== prfC, Peptide chain release factor 3, Mycolicibacterium smegmatis ==

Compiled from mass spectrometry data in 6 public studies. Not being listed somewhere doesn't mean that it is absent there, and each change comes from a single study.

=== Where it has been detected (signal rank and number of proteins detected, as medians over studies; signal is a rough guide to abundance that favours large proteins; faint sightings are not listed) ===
- cultured cells  rank 1300 of 3600 (5 studies, 1100 to 1700)

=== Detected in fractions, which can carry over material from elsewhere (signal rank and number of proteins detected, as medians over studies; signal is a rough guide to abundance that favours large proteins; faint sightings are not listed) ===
- cultured cells, soluble fraction  rank 260 of 1600 (1 study)
- cultured cells, ribosomes  rank 900 of 3100 (1 study)

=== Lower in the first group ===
- Mycolicibacterium smegmatis MC2 155 cultures grown in 7H9 medium; heat shock 45 °C for 3 h vs 37 °C, wild type: 9.2× (n=3)